**Caenorhabditis elegans C02B10.3 (EGF-like domain-containing protein C02B10.3) [O44443]**

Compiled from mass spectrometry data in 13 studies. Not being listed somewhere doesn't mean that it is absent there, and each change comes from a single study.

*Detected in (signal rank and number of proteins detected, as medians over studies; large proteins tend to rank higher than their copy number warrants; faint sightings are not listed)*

dauer larva — no. 1300 of 3100 (1 study)
young adult — no. 2300 of 5200 (2 studies, 1100 to 3400)
whole organism — no. 2100 of 4500 (5 studies, 540 to 2500)
L4 larva — no. 2500 of 6000 (1 study)
whole body — no. 2400 of 5100 (4 studies, 1900 to 2900)
whole animal — no. 2800 of 6000 (1 study)
larva — no. 2300 of 3300 (1 study)

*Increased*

day 15 vs day 1 of adulthood, wild type — whole adult C. elegans worms — 2× (n=4)

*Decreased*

L3 larvae (exiting dauer) vs dauer larvae — whole daf-2(e1370) mutant Caenorhabditis elegans larvae — 5.3× (n=3)